Title: MTMR9 (Myotubularin-related protein 9) in Bos taurus [A7MB43]

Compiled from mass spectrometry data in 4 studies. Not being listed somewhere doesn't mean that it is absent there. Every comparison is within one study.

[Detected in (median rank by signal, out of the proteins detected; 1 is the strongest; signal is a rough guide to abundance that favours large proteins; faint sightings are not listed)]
  granulosa cells — #1800 of 4100 (1 study)
  myoblasts — #2400 of 4800 (1 study)
  submandibular gland — #2200 of 3100 (1 study)

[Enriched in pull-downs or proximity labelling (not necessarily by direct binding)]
  anti-alpha4s pull-down vs OX8 control antibody pull-down [immunoprecipitates from bovine testis]: 5.2-fold (n=4)